anxa5b – Annexin, Danio rerio

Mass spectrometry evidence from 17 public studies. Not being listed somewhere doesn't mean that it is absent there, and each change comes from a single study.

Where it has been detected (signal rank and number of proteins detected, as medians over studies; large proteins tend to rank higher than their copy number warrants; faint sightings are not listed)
• PAC2 cells | rank 220 of 6400 (1 study)
• eye | rank 110 of 1700 (2 studies, 93 to 130)
• testis | rank 120 of 1100 (1 study)
• larva | rank 300 of 3700 (2 studies, 220 to 370)
• endothelial cells | rank 240 of 2000 (1 study)
• sperm | rank 380 of 4700 (1 study)
• atrium | rank 510 of 5300 (1 study)
• ventricle | rank 530 of 5000 (1 study)
• larval trunk | rank 620 of 5700 (1 study)
• gastrointestinal tract | rank 500 of 1700 (1 study)
• gut | rank 270 of 480 (1 study)
• heart | rank 490 of 1200 (1 study)
• heart atrium | rank 410 of 830 (1 study)
• embryo | rank 670 of 1500 (1 study)
• liver | rank 1500 of 5200 (1 study)

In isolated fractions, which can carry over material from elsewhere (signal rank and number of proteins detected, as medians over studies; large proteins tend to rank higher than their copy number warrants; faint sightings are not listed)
• lens, cortex | rank 43 of 1600 (1 study)
• lens, nucleus | rank 54 of 1500 (1 study)

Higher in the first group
• day 28 (late stationary phase) vs day 4 (early exponential phase), in zebrafish PAC2 embryonic cell line cultured cells: 1.7× (n=3)